## PP_5205 (EVE domain-containing protein), Pseudomonas putida [Q88CH6]

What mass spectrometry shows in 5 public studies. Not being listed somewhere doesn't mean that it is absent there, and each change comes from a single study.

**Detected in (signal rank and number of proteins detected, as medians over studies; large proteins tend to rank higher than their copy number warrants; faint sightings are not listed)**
• cultured cells: #1200 of 2600 (3 studies, 1200 to 1700)

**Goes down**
• p-coumarate added to D-alanine and L-malate vs D-alanine and L-malate alone, in engineered Pseudomonas putida KT2440 strain grown in M9 minimal medium: 1.6x (n=3)
• isoprenol vs no isoprenol, in Pseudomonas putida KT2440 strain HGL0640 cultured in M9 glucose medium: 9.4x (n=3)